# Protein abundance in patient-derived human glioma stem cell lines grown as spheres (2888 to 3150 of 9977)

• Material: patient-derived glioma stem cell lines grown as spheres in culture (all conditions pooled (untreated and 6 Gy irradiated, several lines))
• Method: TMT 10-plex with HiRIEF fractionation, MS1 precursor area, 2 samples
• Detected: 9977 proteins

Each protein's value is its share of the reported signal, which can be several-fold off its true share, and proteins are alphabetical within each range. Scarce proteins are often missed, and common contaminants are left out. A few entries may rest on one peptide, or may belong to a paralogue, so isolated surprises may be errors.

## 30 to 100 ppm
gene_name,description
AAK1,AP2-associated protein kinase 1
AAMDC,Mth938 domain-containing protein
ABL1,Tyrosine-protein kinase ABL1
ABR,Active breakpoint cluster region-related protein
ACAT2,"Acetyl-CoA acetyltransferase, cytosolic"
ACBD5,Acyl-CoA-binding domain-containing protein 5
ACBD7,Acyl-CoA-binding domain-containing protein 7
ACOX1,Peroxisomal acyl-coenzyme A oxidase 1
ADAR,Double-stranded RNA-specific adenosine deaminase
ADPGK,ADP-dependent glucokinase
AFG2A,ATPase family gene 2 protein homolog A
AKAP8L,A-kinase anchor protein 8-like
ALDH2,"Aldehyde dehydrogenase, mitochondrial"
ANKMY2,Ankyrin repeat and MYND domain-containing protein 2
AP2S1,AP-2 complex subunit sigma
APOOL,MICOS complex subunit MIC27
APPL2,DCC-interacting protein 13-beta
ARFGAP1,ADP-ribosylation factor GTPase-activating protein 1
ARHGAP5,Rho GTPase-activating protein 5
ARMC6,Armadillo repeat-containing protein 6
ARVCF,Splicing regulator ARVCF
ASB1,Ankyrin repeat and SOCS box protein 1
ATAT1,Alpha-tubulin N-acetyltransferase 1
ATP6V1D,V-type proton ATPase subunit D
BAG6,Large proline-rich protein BAG6
BCKDHA,"2-oxoisovalerate dehydrogenase subunit alpha, mitochondrial"
BCL10,B-cell lymphoma/leukemia 10
BRD2,Bromodomain-containing protein 2
BRD7,Bromodomain-containing protein 7
C11orf98,Uncharacterized protein C11orf98
C18orf32,UPF0729 protein C18orf32
C2orf72,Uncharacterized protein C2orf72
CADM4,Cell adhesion molecule 4
CBR3,Carbonyl reductase [NADPH] 3
CBX8,Chromobox protein homolog 8
CD151,CD151 antigen
CDK11B,Cyclin-dependent kinase 11B
CDK9,Cyclin-dependent kinase 9
CDKAL1,Threonylcarbamoyladenosine tRNA methylthiotransferase
CEP135,Centrosomal protein of 135 kDa
CEP290,Centrosomal protein of 290 kDa
CEPT1,Choline/ethanolaminephosphotransferase 1
CFAP298,Cilia- and flagella-associated protein 298
CGGBP1,CGG triplet repeat-binding protein 1
CHD3,Chromodomain-helicase-DNA-binding protein 3
CHD8,Chromodomain-helicase-DNA-binding protein 8
CHP1,Calcineurin B homologous protein 1
CMAS,N-acylneuraminate cytidylyltransferase
COA1,Cytochrome c oxidase assembly factor 1 homolog
COA3,"Cytochrome c oxidase assembly factor 3 homolog, mitochondrial"
COLGALT2,Procollagen galactosyltransferase 2
COPS7B,COP9 signalosome complex subunit 7b
CPT1A,"Carnitine O-palmitoyltransferase 1, liver isoform"
CRELD2,Protein disulfide isomerase CRELD2
CRLS1,Cardiolipin synthase (CMP-forming)
CTNNBL1,Beta-catenin-like protein 1
CWC22,Pre-mRNA-splicing factor CWC22 homolog
CYB561D2,Transmembrane reductase CYB561D2
DCAF7,DDB1- and CUL4-associated factor 7
DCBLD2,"Discoidin, CUB and LCCL domain-containing protein 2"
DCK,Deoxycytidine kinase
DDA1,DET1- and DDB1-associated protein 1
DDX47,Probable ATP-dependent RNA helicase DDX47
DDX50,ATP-dependent RNA helicase DDX50
DHRS4,Dehydrogenase/reductase SDR family member 4
DLGAP5,Disks large-associated protein 5
DNAJB9,DnaJ homolog subfamily B member 9
DPCD,Protein DPCD
EIF4ENIF1,Eukaryotic translation initiation factor 4E transporter
ELMO2,Engulfment and cell motility protein 2
EMC10,ER membrane protein complex subunit 10
EMC8,ER membrane protein complex subunit 8
EMSY,BRCA2-interacting transcriptional repressor EMSY
ERGIC3,Endoplasmic reticulum-Golgi intermediate compartment protein 3
ESRRA,Steroid hormone receptor ERR1
EXOC1,Exocyst complex component 1
FAM76B,Protein FAM76B
FMNL2,Formin-like protein 2
GALNT2,Polypeptide N-acetylgalactosaminyltransferase 2
GATAD2B,Transcriptional repressor p66-beta
GBX2,Homeobox protein GBX-2
GDA,Guanine deaminase
GEN1,Flap endonuclease GEN homolog 1
GLYR1,Cytokine-like nuclear factor N-PAC
GMPPB,Mannose-1-phosphate guanylyltransferase catalytic subunit beta
GNAS,Guanine nucleotide-binding protein G(s) subunit alpha isoforms short
GNB5,Guanine nucleotide-binding protein subunit beta-5
GNL2,Nucleolar GTP-binding protein 2
GOPC,Golgi-associated PDZ and coiled-coil motif-containing protein
GPSM1,G-protein-signaling modulator 1
H1-0,Histone H1.0
HAUS6,HAUS augmin-like complex subunit 6
HEXIM1,Protein HEXIM1
HMOX1,Heme oxygenase 1
HOMER3,Homer protein homolog 3
IDUA,Alpha-L-iduronidase
IKBKG,NF-kappa-B essential modulator
IMPACT,Protein IMPACT
IQGAP2,Ras GTPase-activating-like protein IQGAP2
ITGA7,Integrin alpha-7
JPT2,Jupiter microtubule associated homolog 2
KANK1,KN motif and ankyrin repeat domain-containing protein 1
KIAA1143,Uncharacterized protein KIAA1143
KIF1A,Kinesin-like protein KIF1A
KLC4,Kinesin light chain 4
KPNA4,Importin subunit alpha-3
LAMB2,Laminin subunit beta-2
LEMD3,Inner nuclear membrane protein Man1
LHPP,Phospholysine phosphohistidine inorganic pyrophosphate phosphatase
LPP,Lipoma-preferred partner
LRRC40,Leucine-rich repeat-containing protein 40
LYRM1,LYR motif-containing protein 1
LZTFL1,Leucine zipper transcription factor-like protein 1
MAPK8,Mitogen-activated protein kinase 8
MECP2,Methyl-CpG-binding protein 2
MED12,Mediator of RNA polymerase II transcription subunit 12
MICALL1,MICAL-like protein 1
MICALL2,MICAL-like protein 2
MMP14,Matrix metalloproteinase-14
MMS19,MMS19 nucleotide excision repair protein homolog
MPDZ,Multiple PDZ domain protein
MPI,Mannose-6-phosphate isomerase
MPRIP,Myosin phosphatase Rho-interacting protein
MRPL24,Large ribosomal subunit protein uL24m
MRPL39,Large ribosomal subunit protein mL39
MRPL42,Large ribosomal subunit protein mL42
MRPL9,Large ribosomal subunit protein bL9m
MRPS10,Small ribosomal subunit protein uS10m
MRPS30,Large ribosomal subunit protein mL65
MRPS7,Small ribosomal subunit protein uS7m
MSMO1,Methylsterol monooxygenase 1
MSRA,Mitochondrial peptide methionine sulfoxide reductase
MTIF2,"Translation initiation factor IF-2, mitochondrial"
MTOR,Serine/threonine-protein kinase mTOR
MYBL2,Myb-related protein B
MYO9B,Unconventional myosin-IXb
NACC1,Nucleus accumbens-associated protein 1
NCDN,Neurochondrin
NDRG2,Protein NDRG2
NDUFA7,NADH dehydrogenase [ubiquinone] 1 alpha subcomplex subunit 7
NDUFS8,"NADH dehydrogenase [ubiquinone] iron-sulfur protein 8, mitochondrial"
NELFA,Negative elongation factor A
NEURL4,Neuralized-like protein 4
NFIC,Nuclear factor 1 C-type
NHP2,H/ACA ribonucleoprotein complex subunit 2
NID1,Nidogen-1
NIPSNAP1,Protein NipSnap homolog 1
NLGN4Y,"Neuroligin-4, Y-linked"
NMD3,60S ribosomal export protein NMD3
NOL6,Nucleolar protein 6
NQO2,Ribosyldihydronicotinamide dehydrogenase [quinone]
NRCAM,Neuronal cell adhesion molecule
NUDCD1,NudC domain-containing protein 1
NUDCD3,NudC domain-containing protein 3
NUP160,Nuclear pore complex protein Nup160
OTULIN,Ubiquitin thioesterase otulin
PARP14,Protein mono-ADP-ribosyltransferase PARP14
PBXIP1,Pre-B-cell leukemia transcription factor-interacting protein 1
PCF11,Pre-mRNA cleavage complex 2 protein Pcf11
PCYT2,Ethanolamine-phosphate cytidylyltransferase
PDE10A,"cAMP and cAMP-inhibited cGMP 3',5'-cyclic phosphodiesterase 10A"
PDE12,"2',5'-phosphodiesterase 12"
PDXP,Chronophin
PEG10,Retrotransposon-derived protein PEG10
PGP,Glycerol-3-phosphate phosphatase
PLGRKT,Plasminogen receptor (KT)
PMPCA,Mitochondrial-processing peptidase subunit alpha
PNKD,Probable thioesterase PNKD
POGLUT3,Protein O-glucosyltransferase 3
POLR1A,DNA-directed RNA polymerase I subunit RPA1
POLR2J2,DNA-directed RNA polymerase II subunit RPB11-b1
PON3,Serum paraoxonase/lactonase 3
PPIF,"Peptidyl-prolyl cis-trans isomerase F, mitochondrial"
PPP1CB,Serine/threonine-protein phosphatase PP1-beta catalytic subunit
PPP4R1,Serine/threonine-protein phosphatase 4 regulatory subunit 1
PPWD1,Peptidylprolyl isomerase domain and WD repeat-containing protein 1
PRCC,Proline-rich protein PRCC
PRKRIP1,PRKR-interacting protein 1
PRORP,Mitochondrial ribonuclease P catalytic subunit
PRPF38B,Pre-mRNA-splicing factor 38B
PTCD2,"Pentatricopeptide repeat-containing protein 2, mitochondrial"
PTGES2,Prostaglandin E synthase 2
PXDN,Peroxidasin homolog
RABGGTB,Geranylgeranyl transferase type-2 subunit beta
RABL6,Rab-like protein 6
RALY,RNA-binding protein Raly
RAPGEF4,Rap guanine nucleotide exchange factor 4
RASSF8,Ras association domain-containing protein 8
RCN3,Reticulocalbin-3
RECQL5,ATP-dependent DNA helicase Q5
RETSAT,"All-trans-retinol 13,14-reductase"
RIGI,Antiviral innate immune response receptor RIG-I
RIPK1,Receptor-interacting serine/threonine-protein kinase 1
RLBP1,Retinaldehyde-binding protein 1
RMI1,RecQ-mediated genome instability protein 1
RNASEH2A,Ribonuclease H2 subunit A
RNGTT,mRNA-capping enzyme
RPA2,Replication protein A 32 kDa subunit
RPS6KA3,Ribosomal protein S6 kinase alpha-3
RRP12,RRP12-like protein
RTF2,Replication termination factor 2
SEC62,Translocation protein SEC62
SEMA4C,Semaphorin-4C
SERBP1,SERPINE1 mRNA-binding protein 1
SFN,14-3-3 protein sigma
SHMT1,"Serine hydroxymethyltransferase, cytosolic"
SIGMAR1,Sigma non-opioid intracellular receptor 1
SIRT2,NAD-dependent protein deacetylase sirtuin-2
SLC25A4,ADP/ATP translocase 1
SLC35B2,Adenosine 3'-phospho 5'-phosphosulfate transporter 1
SLC7A5,Large neutral amino acids transporter small subunit 1
SMAD4,Mothers against decapentaplegic homolog 4
SNX9,Sorting nexin-9
SOX9,Transcription factor SOX-9
SPAG7,Sperm-associated antigen 7
SPRY1,Protein sprouty homolog 1
SRBD1,S1 RNA-binding domain-containing protein 1
SREBF1,Sterol regulatory element-binding protein 1
SRGAP2,SLIT-ROBO Rho GTPase-activating protein 2
STAM2,Signal transducing adapter molecule 2
STX8,Syntaxin-8
SULF2,Extracellular sulfatase Sulf-2
SYMPK,Symplekin
TASOR2,Protein TASOR 2
TFIP11,Tuftelin-interacting protein 11
TGFBRAP1,Transforming growth factor-beta receptor-associated protein 1
TGOLN2,Trans-Golgi network integral membrane protein 2
THUMPD2,U6 snRNA (guanine-N(2))-methyltransferase THUMPD2
TIAL1,Nucleolysin TIAR
TIMM10,Mitochondrial import inner membrane translocase subunit Tim10
TIMM8B,Mitochondrial import inner membrane translocase subunit Tim8 B
TK1,"Thymidine kinase, cytosolic"
TMEM70,"Transmembrane protein 70, mitochondrial"
TMF1,TATA element modulatory factor
TMX4,Thioredoxin-related transmembrane protein 4
TOR1AIP1,Torsin-1A-interacting protein 1
TRIM22,E3 ubiquitin-protein ligase TRIM22
TRIM24,Transcription intermediary factor 1-alpha
TRIM26,Tripartite motif-containing protein 26
TRIM38,E3 ubiquitin-protein ligase TRIM38
TRIP6,Thyroid receptor-interacting protein 6
TSPAN31,Tetraspanin-31
TTC1,Tetratricopeptide repeat protein 1
TTI1,TELO2-interacting protein 1 homolog
TTL,Tubulin--tyrosine ligase
TUBA8,Tubulin alpha-8 chain
TUBGCP2,Gamma-tubulin complex component 2
TXNDC9,Thioredoxin domain-containing protein 9
UBXN4,UBX domain-containing protein 4
UCHL3,Ubiquitin carboxyl-terminal hydrolase isozyme L3
URB2,Unhealthy ribosome biogenesis protein 2 homolog
UTP4,U3 small nucleolar RNA-associated protein 4 homolog
VAMP3,Vesicle-associated membrane protein 3
VMA12,Vacuolar ATPase assembly protein VMA12
VPS26B,Vacuolar protein sorting-associated protein 26B
VPS45,Vacuolar protein sorting-associated protein 45
VPS4A,Vacuolar protein sorting-associated protein 4A
WAPL,Wings apart-like protein homolog
WARS2,"Tryptophan--tRNA ligase, mitochondrial"
WASF2,Actin-binding protein WASF2
XRCC1,DNA repair protein XRCC1
ZC2HC1A,Zinc finger C2HC domain-containing protein 1A
ZNF3,Zinc finger protein 3